# Os02g0178400 (Protein transport protein Sec61 subunit gamma) in Oryza sativa

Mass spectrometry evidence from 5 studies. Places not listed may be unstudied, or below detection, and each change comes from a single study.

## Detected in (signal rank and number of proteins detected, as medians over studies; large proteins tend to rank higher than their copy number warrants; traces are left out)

seed  #990 of 6000 (1 study)
leaf (Oryza sativa with Magnaporthe oryzae)  #1300 of 2300 (1 study)
leaf  #3200 of 7500 (3 studies, 1900 to 5200)
seedling  #2700 of 4200 (1 study)

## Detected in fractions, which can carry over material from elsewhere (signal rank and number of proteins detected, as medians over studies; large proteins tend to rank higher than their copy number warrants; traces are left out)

mature grain, starch granules  #320 of 1200 (1 study)

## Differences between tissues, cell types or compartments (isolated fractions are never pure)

Oryza sativa | seed vs leaf | 10-fold higher (n=3)